## Danio rerio slc44a2, Choline transporter-like protein 2

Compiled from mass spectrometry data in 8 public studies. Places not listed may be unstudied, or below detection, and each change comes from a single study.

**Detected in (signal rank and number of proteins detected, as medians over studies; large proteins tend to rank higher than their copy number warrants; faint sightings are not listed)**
* larva: #1600 of 6000 (1 study)
* larval trunk: #2000 of 5700 (1 study)
* sperm: #1900 of 4700 (1 study)
* embryo: #2900 of 5700 (2 studies, 1800 to 4000)
* ventricle: #2800 of 5000 (1 study)
* atrium: #3100 of 5300 (1 study)
* liver: #3600 of 5200 (1 study)

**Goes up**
* day 14 (stationary phase) vs day 8 (exponential phase) — zebrafish PAC2 embryonic cell line cultured cells — 2.7× (n=4)
* day 28 (late stationary phase) vs day 4 (early exponential phase) — zebrafish PAC2 embryonic cell line cultured cells — 4.3× (n=3)
* day 18 (early stationary phase) vs day 7 (mid-exponential phase) — zebrafish PAC2 embryonic cell line cultured cells — 3.1× (n=3)